## 13,14-dihydro-15-keto-PGF2a

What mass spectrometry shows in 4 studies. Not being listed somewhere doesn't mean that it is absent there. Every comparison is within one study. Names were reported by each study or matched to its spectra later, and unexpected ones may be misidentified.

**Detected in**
- blood serum (Mus musculus); 3 studies
- blood plasma (Homo sapiens); 1 study

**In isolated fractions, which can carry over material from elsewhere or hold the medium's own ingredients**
- platelets, platelet releasate (Homo sapiens); 1 study